## Mus musculus Cul1 Cullin-1 (entries 1 to 189 of 379)

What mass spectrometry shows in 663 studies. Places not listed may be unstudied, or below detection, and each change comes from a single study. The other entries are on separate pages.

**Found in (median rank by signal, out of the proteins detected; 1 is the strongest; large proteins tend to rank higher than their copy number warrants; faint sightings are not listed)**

  8-cell embryo — #48 of 1900 (4 studies, 35 to 120)
  4-cell embryo — #52 of 1700 (4 studies, 36 to 140)
  metaphase II oocytes — #55 of 1600 (1 study)
  2-cell embryo — #60 of 1800 (2 studies, 55 to 64)
  1-cell embryo — #74 of 2000 (2 studies, 54 to 93)
  late 2-cell embryo — #120 of 5200 (2 studies, 110 to 130)
  late 1-cell embryo — #130 of 5200 (2 studies, 120 to 140)
  MII oocytes — #130 of 3800 (4 studies, 71 to 160)
  morula — #100 of 2400 (4 studies, 49 to 480)
  germinal vesicle oocytes — #140 of 3800 (2 studies, 62 to 220)
  oocytes — #120 of 2000 (8 studies, middle half 110 to 130)
  B16-F10 cells — #250 of 7400 (1 study)
  full-grown oocytes — #180 of 3200 (2 studies, 140 to 220)
  N9 microglia — #250 of 6300 (1 study)
  B16 cells — #250 of 5600 (1 study)
  oocytes and preimplantation embryos — #180 of 2600 (1 study)
  LLC cells — #260 of 5500 (1 study)
  lens fiber cells — #190 of 2300 (1 study)
  E0771 cells — #320 of 6000 (1 study)
  cortical astrocytes — #370 of 6500 (1 study)
  blastocyst — #340 of 4200 (5 studies, 79 to 1200)
  embryo head — #510 of 7400 (1 study)
  MH22a cells — #480 of 6300 (1 study)
  embryo — #460 of 5400 (2 studies, 150 to 770)
  NSC-34 cells — #510 of 6300 (1 study)
  mini-oocytes — #500 of 6000 (1 study)
  lung fibroblasts — #550 of 7100 (1 study)
  anterior presomitic mesoderm — #600 of 7500 (1 study)
  reticulocytes — #320 of 2000 (1 study)
  somites — #620 of 7500 (1 study)
  posterior presomitic mesoderm — #620 of 7400 (1 study)
  lymph node T cells — #610 of 7000 (1 study)
  ML-1 cells — #620 of 7000 (1 study)
  thalamus — #720 of 8800 (1 study)
  Th2 cells — #660 of 7200 (2 studies, 480 to 840)
  spinal cord stem cell cultures — #590 of 4900 (1 study)
  spermatogonia — #680 of 5900 (2 studies, 510 to 850)
  spermatocytes — #740 of 7000 (1 study)
  diaphragm — #710 of 6100 (1 study)
  spinal cord neural stem cells — #670 of 5400 (1 study)
  cortical neurons (Mus musculus with West Nile virus) — #710 of 4800 (1 study)
  blood progenitor cells — #940 of 8300 (1 study)
  primary neurons — #1000 of 9200 (1 study)
  head — #800 of 5800 (1 study)
  retinal progenitor cells — #740 of 4700 (1 study)
  nucleus pulposus — #740 of 4300 (1 study)
  iKras PDAC cells — #840 of 5100 (1 study)
  spinal cord macrophages — #1100 of 8400 (1 study)
  lung adenocarcinoma cells — #910 of 5500 (1 study)
  forebrain — #1100 of 7600 (1 study)
  pluripotent stem cells — #1000 of 7000 (1 study)
  neocortex — #920 of 5100 (1 study)
  LM3 cells — #970 of 5800 (1 study)
  lens — #720 of 3100 (2 studies, 670 to 760)
  gastric epithelial cells — #860 of 4400 (1 study)
  NIH-3T3 cells — #950 of 5300 (6 studies, 800 to 3100)
  pancreatic cancer organoids — #990 of 5100 (1 study)
  dentate gyrus — #970 of 4700 (1 study)
  bone marrow pro/pre-B cells — #910 of 4200 (1 study)
  cortical cultures — #930 of 4200 (1 study)
  muscle — #840 of 3500 (2 studies, 830 to 860)
  preCFU-E bone marrow progenitors — #970 of 4400 (1 study)
  tail tendon — #710 of 2300 (1 study)
  NCU10K cells — #890 of 3600 (1 study)
  activated B cells — #1300 of 7800 (2 studies, 1300 to 1400)
  MutuDC cells — #1200 of 6400 (1 study)
  cortical cultures (Mus musculus with Human alphaherpesvirus 1) — #960 of 4100 (1 study)
  leukemia stem cells — #1200 of 6100 (2 studies, 860 to 1500)
  CLU177 cells — #990 of 4100 (1 study)
  heart left ventricle — #1100 of 4600 (4 studies, 670 to 1800)
  peripheral nerve — #850 of 2900 (1 study)
  Ba/F3 cells — #1100 of 4900 (3 studies, 1000 to 1300)
  preMegE bone marrow progenitors — #1000 of 4200 (1 study)
  hippocampal graft (Homo sapiens with Mus musculus) — #1400 of 7600 (1 study)
  neural progenitor cells — #1100 of 4600 (2 studies, 860 to 1300)
  alveolar type 2 cells — #990 of 3700 (1 study)
  AML12 cells — #1000 of 4100 (3 studies, 650 to 1600)
  skin fibroblasts — #1200 of 5400 (1 study)
  testis — #1200 of 5500 (8 studies, middle half 990 to 1500)
  Hoxb8-FL cells — #840 of 2600 (1 study)
  liver sinusoidal endothelial cells — #1300 of 6500 (1 study)
  prefrontal cortex — #1200 of 5600 (4 studies, 700 to 1600)
  midbrain — #1200 of 5100 (1 study)
  cancer-associated fibroblasts — #1300 of 5500 (1 study)
  AML cells — #1300 of 5600 (1 study)
  hepatocytes — #1200 of 4900 (4 studies, 760 to 3900)
  activated CD4+ T cells — #1200 of 4600 (2 studies, 1100 to 1300)
  fibroblasts — #1400 of 6400 (2 studies, 890 to 1900)
  immortalized macrophages — #1200 of 4900 (1 study)
  glomeruli — #1800 of 9700 (1 study)
  small intestine — #1400 of 6000 (2 studies, 280 to 2500)
  preosteoclasts — #1300 of 5600 (1 study)
  tenocytes — #1400 of 6200 (1 study)
  cultured hippocampal neurons — #1200 of 4400 (1 study)
  MPC3 cells — #930 of 2500 (1 study)
  brain — #1300 of 5200 (40 studies, middle half 960 to 2000)
  peritoneal mast cells — #1300 of 4700 (1 study)
  neuroblastoma tumor — #1700 of 8200 (2 studies, 1500 to 1900)
  cytotoxic T cells — #1500 of 6600 (5 studies, 1200 to 1900)
  frontal cortex — #1400 of 5400 (2 studies)
  muscle satellite cells — #980 of 2700 (1 study)
  T-cell blasts — #1200 of 4100 (1 study)
  gastruloids — #1300 of 5000 (1 study)
  pericytes — #1300 of 5000 (1 study)
  thoracic aorta — #1700 of 7900 (1 study)
  CD4+ T cells — #1600 of 7100 (7 studies, 640 to 2300)
  bone marrow-derived macrophages — #1400 of 5600 (10 studies, middle half 1400 to 1700)
  cardiomyocytes — #1500 of 5800 (2 studies, 740 to 2200)
  reprogrammed hepatocytes — #1200 of 3800 (1 study)
  spleen — #1600 of 6600 (11 studies, middle half 1200 to 2000)
  sciatic nerve — #1500 of 6400 (5 studies, 730 to 2100)
  mast cells — #1600 of 6600 (1 study)
  alveolar macrophages — #1200 of 4000 (1 study)
  subcutaneous adipose tissue — #1800 of 8700 (1 study)
  podocytes — #1400 of 5500 (2 studies, 1100 to 1800)
  olfactory bulb — #1400 of 5200 (2 studies)
  cerebral cortex — #1400 of 5000 (13 studies, middle half 830 to 1800)
  lung tumor — #1400 of 5000 (2 studies, 1200 to 1600)
  embryonic cerebral cortex — #1600 of 6200 (2 studies, 1400 to 1700)
  right atrium — #1500 of 5500 (2 studies, 1200 to 1700)
  round spermatids — #1600 of 6100 (2 studies, 1000 to 2100)
  kidney medullary cells — #1300 of 4200 (1 study)
  J774A.1 cells — #1600 of 5900 (1 study)
  left atrium — #1500 of 5300 (2 studies, 1200 to 1700)
  mammary tumor cells — #1100 of 2700 (1 study)
  small cell lung cancer cells — #1500 of 5700 (1 study)
  naive CD4+ T cells — #1300 of 3800 (3 studies, 1000 to 2000)
  bone marrow monocytes — #1300 of 4100 (1 study)
  spleen B cells — #1600 of 5900 (2 studies, 1500 to 1700)
  Th17 cells — #1400 of 4600 (2 studies, 1000 to 1800)
  cardiac outflow tract — #1600 of 6200 (1 study)
  embryonic stem cells — #1500 of 4900 (26 studies, middle half 950 to 1800)
  muscle stem cells — #1600 of 5900 (2 studies, 1300 to 1900)
  bone marrow — #1700 of 6200 (3 studies, 1400 to 2400)
  ventral tegmental area — #1200 of 3200 (1 study)
  striatum — #1600 of 5700 (7 studies, 600 to 2400)
  C2C12 cells — #1700 of 6100 (2 studies, 1500 to 1800)
  tendon — #1000 of 2300 (1 study)
  neural stem cells — #1400 of 4000 (3 studies, 1100 to 1400)
  cortical neurons — #1600 of 5200 (8 studies, middle half 1300 to 1800)
  ovary — #1800 of 6900 (2 studies, 1100 to 2600)
  pancreas — #1800 of 7000 (3 studies, 900 to 2400)
  visceral adipose tissue — #2000 of 8700 (1 study)
  neural retina — #1700 of 6200 (2 studies, 1300 to 2200)
  naive CD8+ T cells — #1500 of 4700 (2 studies, 1200 to 1800)
  forebrain excitatory neurons — #1500 of 4700 (1 study)
  cortex — #1600 of 5400 (2 studies, 1400 to 1900)
  B cells — #1700 of 6000 (3 studies, 840 to 2000)
  hypothalamus — #1800 of 6200 (6 studies, 1100 to 2100)
  embryonic fibroblasts — #1600 of 5300 (24 studies, middle half 1100 to 1800)
  MEF cells — #1600 of 5100 (1 study)
  dorsal root ganglion — #2000 of 7900 (3 studies, 1500 to 2200)
  BMA3.1A7 cells — #1700 of 5500 (1 study)
  intestinal organoids — #1500 of 4600 (3 studies, 1300 to 1900)
  cortico-hippocampal neurons — #1400 of 3800 (1 study)
  bEnd.3 cells — #1700 of 5300 (2 studies, 1300 to 2100)
  immortalized bone marrow-derived macrophages — #1600 of 4800 (4 studies, 1200 to 2200)
  corpus callosum — #1600 of 5100 (2 studies, 1300 to 2000)
  BV-2 cells — #1800 of 6100 (4 studies, 1600 to 2100)
  rectus femoris muscle — #1200 of 2700 (1 study)
  colon (Mus musculus with Citrobacter rodentium) — #1600 of 4700 (1 study)
  Pfa1 cells — #1500 of 4100 (1 study)
  hippocampus — #1500 of 4400 (38 studies, middle half 1400 to 2200)
  C2C12 myoblasts — #960 of 1700 (1 study)
  activated splenocytes — #1600 of 5000 (1 study)
  pancreatic epithelial cells — #1700 of 5400 (1 study)
  colon epithelium (Mus musculus with Citrobacter rodentium) — #1900 of 6300 (1 study)
  distal colon — #1800 of 6000 (1 study)
  CD8+ T cells — #1900 of 6600 (13 studies, middle half 1300 to 2100)
  inhibitory forebrain neurons — #1400 of 3800 (1 study)
  thymus — #2100 of 7800 (3 studies, 920 to 2300)
  ileum — #1800 of 6100 (1 study)
  pancreatic cancer cells — #2000 of 7100 (1 study)
  RAW264.7 cells — #1700 of 5100 (4 studies, 350 to 2100)
  kidney — #1800 of 5800 (20 studies, middle half 1200 to 2300)
  paw skin — #2000 of 6900 (2 studies, 1700 to 2300)
  pre-B cells — #1300 of 3000 (2 studies, 940 to 1700)
  lung neutrophils — #1500 of 4000 (2 studies, 1300 to 1700)
  GT1-7 cells — #1500 of 3700 (1 study)
  kidney tubules — #1900 of 6100 (2 studies, 1400 to 2300)
  Hepa 1-6 cells — #1900 of 6100 (2 studies, 1300 to 2500)
  lung tumor-derived cells — #1000 of 1800 (1 study)
  small intestine epithelium — #1600 of 4200 (2 studies, 1500 to 1700)
  cultured microglia — #2100 of 7000 (1 study)
  primary myoblasts — #1700 of 5000 (2 studies, 1500 to 2000)
  liver — #1800 of 5200 (73 studies, middle half 1200 to 2100)
  forepaw — #1400 of 3500 (1 study)
  Hoxb8 progenitor cells — #1700 of 4800 (1 study)
  T cells — #1900 of 6100 (3 studies, 1200 to 2000)